## RAB8B, RAB8B, member RAS oncogene family in Sus scrofa [A0A286ZUS1]

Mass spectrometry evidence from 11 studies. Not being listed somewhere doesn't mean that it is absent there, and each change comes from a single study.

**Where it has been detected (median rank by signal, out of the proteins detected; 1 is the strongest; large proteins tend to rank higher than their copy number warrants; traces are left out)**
* duodenum  #300 of 3500 (1 study)
* stomach fundus  #360 of 2400 (1 study)
* stomach pylorus  #410 of 3000 (1 study)
* distal colon  #450 of 3200 (1 study)
* ileum  #460 of 3300 (1 study)
* jejunum  #490 of 3500 (1 study)
* proximal colon  #520 of 3500 (1 study)
* cecum  #600 of 3500 (1 study)
* peripheral blood mononuclear cells  #1100 of 2800 (1 study)
* lung  #1500 of 4600 (1 study)
* longissimus dorsi muscle  #1900 of 5100 (1 study)
* granulosa cells  #2300 of 4300 (1 study)
* kidney  #2300 of 3300 (1 study)
* lung  #3400 of 6100 (1 study)
* liver  #3400 of 5600 (1 study)
* right atrium  #3600 of 5200 (1 study)

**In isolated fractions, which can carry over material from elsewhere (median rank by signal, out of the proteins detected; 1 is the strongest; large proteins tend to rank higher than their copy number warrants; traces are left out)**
* seminal plasma, extracellular vesicles  #370 of 1700 (1 study)
* gastric parietal cells, tubulovesicles  #700 of 2400 (1 study)

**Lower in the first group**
* 6 months vs 0 months old, large-body Lijiang pigs — longissimus dorsi muscle of large-body Lijiang pigs — 1.9× (n=3)
* 6 months vs 0 months old, small-body Lijiang pigs — longissimus dorsi muscle of small-body Lijiang pigs — 1.6× (n=3)